== Mus musculus Zfp2 Zinc finger protein ZFP2 ==

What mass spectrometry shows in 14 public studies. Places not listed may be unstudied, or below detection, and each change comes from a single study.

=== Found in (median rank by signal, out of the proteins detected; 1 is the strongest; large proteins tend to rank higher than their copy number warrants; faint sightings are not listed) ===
* E0771 cells	rank 1200 of 6000 (1 study)
* embryo head	rank 3900 of 7400 (1 study)
* CD4+ T cells	rank 3700 of 6100 (1 study)
* muscle stem cells	rank 4100 of 6900 (1 study)
* NIH-3T3 cells	rank 3800 of 5700 (1 study)
* B16-F10 cells	rank 4800 of 7400 (1 study)
* retina	rank 5000 of 7300 (1 study)
* T cells	rank 5200 of 7400 (1 study)

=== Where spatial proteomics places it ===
* nucleus, non-chromatin	E14TG2a cells

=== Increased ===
* anti-CD40 + IL-4 (40 h) vs naive, in B cells purified from lymph nodes of adult C57BL/6 mice: 2.8× (n=3)
* anti-IgM (40 h) vs naive, in B cells purified from lymph nodes of adult C57BL/6 mice: 1.7× (n=3)
* anti-IgM + anti-CD40 (40 h) vs naive, in B cells purified from lymph nodes of adult C57BL/6 mice: 1.5× (n=3)
* anti-IgM + anti-CD40 + IL-4 (40 h) vs naive, in B cells purified from lymph nodes of adult C57BL/6 mice: 1.8× (n=3)
* anti-IgM + IL-4 (40 h) vs naive, in B cells purified from lymph nodes of adult C57BL/6 mice: 2.8× (n=3)
* valinomycin vs vehicle, in mouse NIH-3T3 fibroblasts: quantified only in Valinomycin (n=3)

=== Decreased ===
* postnatal day 5 vs day 2, in oocytes isolated from mouse ovaries: 2.6× (n=6)
* postnatal day 15 vs day 10, in oocytes isolated from mouse ovaries: quantified only in P10 (n=6)

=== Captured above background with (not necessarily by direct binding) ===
* EU-labelled vs no-EU control, 0 h of NANOG degradation, in EU-RNA click-chemistry pull-downs from mouse embryonic stem cells: quantified only in EU 0 h (n=3)
* EU-labelled vs no-EU control, 2 h of NANOG degradation, in EU-RNA click-chemistry pull-downs from mouse embryonic stem cells: quantified only in EU 2 h (n=3)

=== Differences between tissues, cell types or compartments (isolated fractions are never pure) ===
* nucleus vs cytosol, in mouse neural stem cells: 1.8× higher (n=4)